**Leishmania donovani LDBPK_320710, OSM3-like kinesin, putative**

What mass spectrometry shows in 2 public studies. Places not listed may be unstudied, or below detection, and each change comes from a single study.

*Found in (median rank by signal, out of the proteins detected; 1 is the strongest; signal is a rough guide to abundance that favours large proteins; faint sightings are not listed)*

• axenic amastigotes: #700 of 2500 (1 study)
• cultured cells: #1200 of 5800 (2 studies, 680 to 1700)

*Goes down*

• 48 h putrescine starvation vs putrescine-supplemented 0 h — Leishmania donovani ornithine decarboxylase deletion (del-odc) promastigotes — 1.3× (n=3)